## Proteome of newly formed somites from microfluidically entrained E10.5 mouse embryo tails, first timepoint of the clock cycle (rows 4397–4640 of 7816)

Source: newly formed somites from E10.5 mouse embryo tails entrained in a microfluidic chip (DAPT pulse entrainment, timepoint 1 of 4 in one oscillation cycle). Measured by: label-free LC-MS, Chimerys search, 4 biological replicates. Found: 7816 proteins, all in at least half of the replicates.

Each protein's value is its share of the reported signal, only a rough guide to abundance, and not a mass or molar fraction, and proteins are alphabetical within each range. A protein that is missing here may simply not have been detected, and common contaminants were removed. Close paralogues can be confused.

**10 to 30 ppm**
Atp2c1 (Calcium-transporting ATPase) [Q3UZR5]
Bak1 (Bcl-2 homologous antagonist/killer) [O08734]
Baz2b (Bromodomain adjacent to zinc finger domain protein 2B) [A2AUY4]
Bend3 (BEN domain-containing protein 3) [Q6PAL0]
Cdipt (CDP-diacylglycerol--inositol 3-phosphatidyltransferase) [Q8VDP6]
Clspn (Claspin) [Q80YR7]
Cog6 (Conserved oligomeric Golgi complex subunit 6) [A0A0R4J0L5]
Coq7 (5-demethoxyubiquinone hydroxylase, mitochondrial) [Q3TYT1]
Dnajc21 (DnaJ homolog subfamily C member 21) [E9Q8D0]
Dnajc24 (DnaJ homolog subfamily C member 24) [Q91ZF0]
Dph2 (2-(3-amino-3-carboxypropyl)histidine synthase subunit 2) [Q9CR25]
Epdr1 (Mammalian ependymin-related protein 1) [Q99M71]
Erlin1 (Erlin-1) [Q91X78]
Fam193a (Protein FAM193A) [M0QWZ1]
Gopc (Golgi-associated PDZ and coiled-coil motif-containing protein) [K3W4Q9]
Kif7 (Kinesin-like protein KIF7) [J3QNW9]
Mrgbp (MRG/MORF4L-binding protein) [Q9DAT2]
Ndufb2 (NADH dehydrogenase [ubiquinone] 1 beta subcomplex subunit 2, mitochondrial) [Q9CPU2]
Nkd2 (Protein naked cuticle homolog 2) [Q8VE28]
Nsmce4a (MCG1618, isoform CRA_c) [G3XA30]
Pacsin3 (Protein kinase C and casein kinase substrate in neurons 3, isoform CRA_a) [Q543N7]
Pcbd2 (Pterin-4-alpha-carbinolamine dehydratase 2) [A0A0R4J1R7]
Pde6d (Retinal rod rhodopsin-sensitive cGMP 3',5'-cyclic phosphodiesterase subunit delta) [O55057]
Pdk1 ([Pyruvate dehydrogenase (acetyl-transferring)] kinase isozyme 1, mitochondrial) [Q8BFP9]
Pon3 (Serum paraoxonase/lactonase 3) [Q62087]
Ppil3 (Peptidyl-prolyl cis-trans isomerase-like 3) [Q9D6L8]
Prkacb (cAMP-dependent protein kinase catalytic subunit beta) [P68181]
Rps6ka5 (Ribosomal protein S6 kinase alpha-5) [Q8C050]
Rufy3 (Protein RUFY3) [A0A0G2JFT8]
Tgfbi (Transforming growth factor-beta-induced protein ig-h3) [P82198]
Tgoln1 (Tgoln1 protein) [Q4FJY3]
Tmem165 (Putative divalent cation/proton antiporter TMEM165) [P52875]
Tsc1 (Hamartin) [Q9EP53]
Tsen15 (tRNA-splicing endonuclease subunit SEN15) [G3X8S8]
Uck2 (Uridine kinase) [Q543C2]
Uqcc1 (Ubiquinol-cytochrome c reductase complex assembly factor 1) [Q9CWU6]
Uros (Putative uncharacterized protein) [Q3UG55]
Usp38 (Ubiquitin carboxyl-terminal hydrolase 38) [Q8BW70]
Vps13c (Intermembrane lipid transfer protein VPS13C) [Q8BX70]
Wdr83 (WD repeat domain-containing protein 83) [Q9DAJ4]
Wipf2 (WAS/WASL-interacting protein family member 2) [Q6PEV3]
Zeb2 (Zinc finger E-box-binding homeobox 2) [A0A0M3HEP2]
Zfp384 (Zfp384 protein) [Q6P3F1]
Zfp592 (C2H2-type domain-containing protein) [Q3UPC8]
Zfp869 (Uncharacterized protein) [Q8C0L3]

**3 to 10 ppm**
2310022A10Rik (RIKEN cDNA 2310022A10 gene) [G5E8E3]
A0A0A0U6W1 (Envelope protein)
Aasdhppt (L-aminoadipate-semialdehyde dehydrogenase-phosphopantetheinyl transferase) [Q9CQF6]
Abhd16a (Phosphatidylserine lipase ABHD16A) [Q9Z1Q2]
Acot1 (Acot1 protein) [Q99L15]
Actr8 (Actin-related protein 8) [Q8R2S9]
Ada (Ada protein) [Q4FJZ7]
Ak1 (Adenylate kinase isoenzyme 1) [Q9R0Y5]
Akap10 (A-kinase anchor protein 10, mitochondrial) [O88845]
Alcam (CD166 antigen) [Q61490]
Alg11 (Mannosyltransferase IV(V)) [A0A077K846]
Ammecr1 (Nuclear protein AMMECR1) [Q9JHT5]
Angel2 (Protein angel homolog 2) [Q8K1C0]
Anpep (Aminopeptidase N) [P97449]
Apc (Adenomatosis polyposis coli) [B2RUG9]
Arpin (Arpin) [Q9D0A3]
Arxes1 (Adipocyte-related X-chromosome expressed sequence 1) [C0HK79]
Ascc2 (Activating signal cointegrator 1 complex subunit 2) [Q91WR3]
B4gat1 (Beta-1,4-glucuronyltransferase 1) [Q8BWP8]
Baiap2 (BAR/IMD domain-containing adapter protein 2) [Q8BKX1]
Bcr (Breakpoint cluster region protein) [Q6PAJ1]
Bmp1 (Bone morphogenetic protein 1) [P98063]
Brat1 (BRCA1-associated ATM activator 1) [E9QLK3]
Brf1 (BRF1 homolog, subunit of RNA polymerase III transcription initiation factor IIIB (S. cerevisiae)) [G3X8S2]
Camsap3 (Calmodulin-regulated spectrin-associated protein 3) [Q80VC9]
Ccdc117 (Coiled-coil domain-containing protein 117) [Q6PB51]
Ccdc51 (Mitochondrial potassium channel) [Q3URS9]
Ccnd1 (G1/S-specific cyclin-D1) [P25322]
Ccnt2 (Putative uncharacterized protein) [Q3U832]
Cd81 (CD81 antigen) [P35762]
Cdca5 (Sororin) [Q9CPY3]
Cdh3 (Cadherin-3) [P10287]
Cenpa (Histone H3-like centromeric protein A) [O35216]
Cenpc (Centromere protein C) [P49452]
Cep170b (Centrosomal protein of 170 kDa protein B) [Q80U49]
Cep78 (Centrosomal protein of 78 kDa) [Q6IRU7]
Cer1 (Cerberus) [O55233]
Chchd1 (Small ribosomal subunit protein mS37) [Q9CQA6]
Chmp6 (Charged multivesicular body protein 6) [P0C0A3]
Chrac1 (Chromatin accessibility complex protein 1) [Q9JKP8]
Clcn5 (H(+)/Cl(-) exchange transporter 5) [Q9WVD4]
Clu (Clusterin) [Q549A5]
Cnot8 (CCR4-NOT transcription complex subunit 8) [Q9D8X5]
Coa3 (Cytochrome c oxidase assembly factor 3 homolog, mitochondrial) [Q9D2R6]
Cog8 (Conserved oligomeric Golgi complex subunit 8) [Q9JJA2]
Col15a1 (Collagen alpha-1(XV) chain) [O35206]
Col1a2 (Putative uncharacterized protein) [Q3TU64]
Cr1l (Complement component receptor 1-like protein) [Q64735]
Ctu1 (Cytoplasmic tRNA 2-thiolation protein 1) [Q99J10]
Cybc1 (Cytochrome b-245 chaperone 1) [Q3TYS2]
Dcaf5 (Putative uncharacterized protein) [Q3UV57]
Dlk1 (Protein delta homolog 1) [Q09163]
Dpcd (Protein DPCD) [Q8BPA8]
Dph5 (Diphthine methyl ester synthase) [Q9CWQ0]
Dusp23 (Dual specificity protein phosphatase 23) [Q6NT99]
Dusp3 (Dual-specificity protein phosphatase 3) [B1AQF4]
Echdc1 (Ethylmalonyl-CoA decarboxylase) [Q9D9V3]
Eef1akmt2 (EEF1A lysine methyltransferase 2) [Q9D853]
Efnb1 (Ephrin B1, isoform CRA_a) [Q544L9]
Egfr (Epidermal growth factor receptor) [Q01279]
Eipr1 (EARP and GARP complex-interacting protein 1) [Q8K0G5]
Endod1 (MKIAA0830 protein) [Q69ZY2]
Ercc3 (General transcription and DNA repair factor IIH helicase/translocase subunit XPB) [P49135]
Erlec1 (Putative uncharacterized protein) [Q9CWA6]
Ess2 (Expressed sequence 2 embryonic lethal, isoform CRA_a) [Q3UFM6]
Fam118b (Protein FAM118B) [Q8C569]
Fam169a (Soluble lamin-associated protein of 75 kDa) [Q5XG69]
Fbn1 (Fibrillin-1) [Q61554]
Foxp1 (Forkhead box protein P1) [H3BLF2]
Frmd4a (FERM domain-containing protein 4A) [H3BIZ7]
Ftsj1 (tRNA (cytidine(32)/guanosine(34)-2'-O)-methyltransferase) [Q8CBC7]
Gabpb2 (GA-binding protein subunit beta-2) [P81069]
Gfer (FAD-linked sulfhydryl oxidase ALR) [P56213]
Gga3 (ADP-ribosylation factor-binding protein GGA3) [Q8BMI3]
Glb1 (Beta-galactosidase) [Q3TAW7]
Gm20671 (Uncharacterized protein) [F6TVX7]
Gprasp1 (G-protein coupled receptor-associated sorting protein 1) [Q5U4C1]
Grb7 (Growth factor receptor-bound protein 7) [Q03160]
Gsn (Gelsolin, isoform CRA_c) [Q6PAC1]
Gstm6 (Putative uncharacterized protein) [Q9D5J8]
Gtf2a2 (Transcription initiation factor IIA subunit 2) [Q80ZM7]
Gulp1 (PTB domain-containing engulfment adapter protein 1) [Q8K2A1]
Haus8 (HAUS augmin-like complex subunit 8) [Q99L00]
Hmgn3 (High mobility group nucleosome-binding domain-containing protein 3) [A0A087WSB8]
Hmmr (Hyaluronan mediated motility receptor) [Q00547]
Ift172 (Intraflagellar transport protein 172 homolog) [Q6VH22]
Ift70a1 (Intraflagellar transport protein 70A1) [Q99J38]
Ift80 (Intraflagellar transport protein 80 homolog) [Q8K057]
Inka1 (PAK4-inhibitor INKA1) [Q9CX62]
Iqsec1 (IQ motif and SEC7 domain-containing protein 1) [A0A1D5RM83]
Isca2 (Iron-sulfur cluster assembly 2 homolog, mitochondrial) [Q9DCB8]
Iscu (Iron-sulfur cluster assembly enzyme ISCU) [Q9D7P6]
Itm2c (Integral membrane protein 2C) [Q91VK4]
Jam3 (Junctional adhesion molecule C) [Q9D8B7]
Kank2 (KN motif and ankyrin repeat domain-containing protein 2) [Q8BX02]
Kctd5 (MKIAA4250 protein) [Q6ZQH5]
Kdm5c (Lysine-specific demethylase 5C) [P41230]
Kiaa2013 (Uncharacterized protein KIAA2013) [Q91X21]
Kmt5b (Histone-lysine N-methyltransferase KMT5B) [Q3U8K7]
Kras (Kras protein) [Q5J7N1]
Lamtor3 (Ragulator complex protein LAMTOR3) [O88653]
Lclat1 (Lclat1 protein) [B0V2Q7]
Lgalsl (Galectin-related protein) [Q8VED9]
Lrch1 (Putative uncharacterized protein) [Q3UP01]
Lrig1 (Leucine-rich repeats and immunoglobulin-like domains protein 1) [P70193]
Lrp2 (Low-density lipoprotein receptor-related protein 2) [A2ARV4]
Man1a2 (Mannosyl-oligosaccharide 1,2-alpha-mannosidase IB) [P39098]
Med15 (Mediator of RNA polymerase II transcription subunit 15) [Q924H2]
Med22 (Mediator of RNA polymerase II transcription subunit 22) [Q62276]
Med8 (Mediator of RNA polymerase II transcription subunit 8) [Q9D7W5]
Mgat1 (Mannoside acetylglucosaminyltransferase 1, isoform CRA_a) [Q544F0]
Mgat2 (Putative uncharacterized protein) [Q3TXN3]
Minpp1 (Multiple inositol polyphosphate phosphatase 1) [Q9Z2L6]
mKIAA0531 (Kinesin-like protein) [Q8CHF1]
Mllt1 (Leukemia-associated protein MLLT1) [Q8CJ76]
Mob2 (MOB kinase activator 2) [A0A1B0GR18]
Mrpl20 (Large ribosomal subunit protein bL20m) [Q9CQL4]
Msl1 (Male-specific lethal 1 homolog) [Q6PDM1]
Myl9 (Myosin regulatory light polypeptide 9) [Q9CQ19]
Necap1 (MFLJ00061 protein) [Q571F3]
Nedd4l (E3 ubiquitin-protein ligase NEDD4-like) [Q8CFI0]
Nfya (Nfya protein) [Q9DBV7]
Nol7 (U3 small nucleolar RNA-associated protein NOL7) [Q9D7Z3]
Nsun4 (5-cytosine rRNA methyltransferase NSUN4) [Q9CZ57]
Peli2 (E3 ubiquitin-protein ligase pellino homolog 2) [E9QPQ6]
Pex11b (Peroxisomal membrane protein 11B) [Q9Z210]
Pex6 (Peroxisomal ATPase PEX6) [Q99LC9]
Pfkp (ATP-dependent 6-phosphofructokinase) [Q8C605]
Pi4kb (Phosphatidylinositol 4-kinase beta) [E9Q8A3]
Pigx (Phosphatidylinositol-glycan biosynthesis class X protein) [F7DFD7]
Pld3 (5'-3' exonuclease PLD3) [O35405]
Plekhg1 (Pleckstrin homology domain-containing, family G (with RhoGef domain) member 1) [F6S200]
Pls1 (Plastin-1) [Q3V0K9]
Plscr3 (Phospholipid scramblase) [Q3T9B7]
Pms1 (Postmeiotic segregation increased 1 (S. cerevisiae)) [Q8K119]
Pnpo (Pyridoxine-5'-phosphate oxidase) [Q91XF0]
Polr1f (TWIST neighbor) [B2RT77]
Polr2j (DNA-directed RNA polymerase II subunit RPB11) [O08740]
Polr3f (Putative uncharacterized protein) [Q8C108]
Ppp1r13l (RelA-associated inhibitor) [Q5I1X5]
Ppt2 (Lysosomal thioesterase PPT2) [O35448]
Prkag2 (Protein kinase, AMP-activated, gamma 2 non-catalytic subunit, isoform CRA_c) [Q3U4D5]
Ptcd2 (Pentatricopeptide repeat-containing protein 2, mitochondrial) [Q8R3K3]
Ptprs (Receptor-type tyrosine-protein phosphatase S) [B0V2N1]
Q61649 (Alpha-globin mRNA)
Q922M7 (Ashwin)
R3hcc1 (R3H and coiled-coil domain-containing protein 1) [E9PUE1]
Rab5b (small monomeric GTPase) [Q0PD56]
Rad18 (E3 ubiquitin-protein ligase RAD18) [Q9QXK2]
Rad23a (UV excision repair protein RAD23 homolog A) [P54726]
Rarg (Retinoic acid receptor gamma) [P18911]
Rell1 (RELT-like protein 1) [Q8K2J7]
Renbp (N-acylglucosamine 2-epimerase) [P82343]
Rexo2 (Putative uncharacterized protein) [Q3T9B4]
Rnf220 (E3 ubiquitin-protein ligase Rnf220) [Q6PDX6]
Rrp36 (Ribosomal RNA-processing protein 36 homolog) [A0A0R4J045]
Scamp1 (Secretory carrier-associated membrane protein) [Q3TD71]
Scnm1 (Sodium channel modifier 1) [Q8K136]
Sec24a (Protein transport protein Sec24A) [Q3U2P1]
Shroom2 (Protein Shroom2) [A7TU71]
Sin3b (Putative uncharacterized protein) [Q3TXW9]
Slit2 (Slit homolog 2 protein) [G3UYX7]
Slit3 (Slit homolog 3 (Drosophila)) [B2RX06]
Smad2 (Mothers against decapentaplegic homolog 2) [Q62432]
Smarca2 (Probable global transcription activator SNF2L2) [H3BLH0]
Spg7 (Mitochondrial inner membrane m-AAA protease component paraplegin) [Q3ULF4]
Sptb (Spectrin beta chain) [B2RX08]
Stat3 (Signal transducer and activator of transcription 3) [P42227]
Suds3 (Sin3 histone deacetylase corepressor complex component SDS3) [A0A0R4J243]
Szrd1 (SUZ RNA-binding domain-containing) [Q6NXN1]
Tacc2 (Transforming acidic coiled-coil-containing protein 2) [E9Q8T1]
Taf1 (Transcription initiation factor TFIID subunit) [D3YZK4]
Taf7 (Transcription initiation factor TFIID subunit 7) [Q9R1C0]
Taok2 (Serine/threonine-protein kinase TAO2) [Q6ZQ29]
Tbpl1 (TATA box-binding protein-like 1) [P62340]
Tf (Serotransferrin) [Q921I1]
Tfap2a (Transcription factor AP-2-alpha) [A0A0R4J1E6]
Tgfbr1 (Receptor protein serine/threonine kinase) [Q4FJL1]
Tk1 (Thymidine kinase) [A0A1S6GWJ3]
Tle5 (TLE family member 5) [P63002]
Tmem132a (Transmembrane protein 132A) [Q922P8]
Tmem231 (Transmembrane protein 231) [Q3U284]
Tnrc6a (Trinucleotide repeat-containing gene 6A protein) [Q3UHK8]
Tns3 (Tensin-3) [Q5SSZ5]
Tonsl (Nuclear factor of kappa light polypeptide gene enhancer in B-cells inhibitor-like 2) [G3UW83]
Traf6 (TNF receptor-associated factor 6) [P70196]
Trmt61a (tRNA (adenine(58)-N(1))-methyltransferase catalytic subunit TRMT61A) [Q80XC2]
Ttyh3 (Protein tweety homolog 3) [Q6P5F7]
Tubb4a (Tubulin beta-4A chain) [Q9D6F9]
Ubap1 (Ubiquitin-associated protein 1) [Q8BH48]
Vps41 (Vacuolar protein sorting-associated protein 41 homolog) [Q5KU39]
Vps50 (Syndetin) [Q8CI71]
Vrk3 (Serine/threonine-protein kinase VRK3) [Q8K3G5]
Vti1b (Vesicle transport through interaction with t-SNAREs 1B homolog) [Q91XH6]
Wnt6 (Protein Wnt-6) [P22727]
Ythdc2 (3'-5' RNA helicase YTHDC2) [B2RR83]
Zbtb33 (Zinc finger and BTB domain containing 33) [A2A3Z3]
Zbtb34 (MKIAA1993 protein) [Q69Z45]
Znf48 (Zinc finger protein 48) [Q3US17]